Caenorhabditis elegans WD repeat-containing protein 55 (3E324) [G5EEZ4]

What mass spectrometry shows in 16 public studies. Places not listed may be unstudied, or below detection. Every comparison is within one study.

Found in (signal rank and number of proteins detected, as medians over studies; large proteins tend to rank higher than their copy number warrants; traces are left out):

• gonad | #1300 of 2500 (1 study)
• whole animal | #2200 of 5000 (3 studies, 2100 to 2600)
• adult worm | #1400 of 2100 (1 study)
• whole organism | #2100 of 3800 (5 studies, 1900 to 2500)
• young adult | #2800 of 5200 (2 studies, 2300 to 3300)
• whole body | #2900 of 5100 (2 studies, 2800 to 3000)

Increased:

• day 5 vs day 1 of adulthood, wild type [whole adult C. elegans worms]: 3x (n=4)
• ncl-1 RNAi vs control RNAi at adult day 2 [whole adult Caenorhabditis elegans worms fed E. coli HT115]: 2.1x (n=5)
• ncl-1 RNAi vs control RNAi at adult day 6 [whole adult Caenorhabditis elegans worms fed E. coli HT115]: 2.7x (n=5)
• ncl-1 RNAi vs control RNAi at adult day 12 [whole adult Caenorhabditis elegans worms fed E. coli HT115]: 3x (n=5)

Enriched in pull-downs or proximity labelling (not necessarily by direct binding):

• MSTR-1::TurboID pull-down vs wild-type N2 (no TurboID) [streptavidin pull-downs from L4-stage Caenorhabditis elegans worms grown on OP50 with biotin at 25 C]: quantified only in MSTR-1 TurboID (n=3)

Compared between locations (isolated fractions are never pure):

• gonad vs intestine, single-worm tissue [Caenorhabditis elegans]: 14x higher (n=6)
• gonad vs intestine, tissue pooled from five worms [Caenorhabditis elegans]: 7.6x higher (n=4)